Probable xenobiotic reductase B (PA14_56660) in Pseudomonas aeruginosa

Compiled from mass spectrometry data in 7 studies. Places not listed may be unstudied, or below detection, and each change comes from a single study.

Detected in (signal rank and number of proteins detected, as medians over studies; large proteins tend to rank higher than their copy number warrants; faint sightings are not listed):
- cultured cells; #590 of 2600 (6 studies, 250 to 3100)
- pellicle biofilm; #720 of 1800 (1 study)

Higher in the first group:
- nutrient-replete growth vs 48 h nitrogen starvation [Pseudomonas aeruginosa UCBPP-PA14 cells in MOPS minimal medium]: 14× (n=4)

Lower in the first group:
- 24 h carbon starvation (after nitrogen starvation) vs 48 h nitrogen starvation [Pseudomonas aeruginosa UCBPP-PA14 cells in MOPS minimal medium]: 11× (n=4)
- 10 h vs 1 h of growth [Pseudomonas aeruginosa PA14 liquid cultures]: 1.6× (n=4)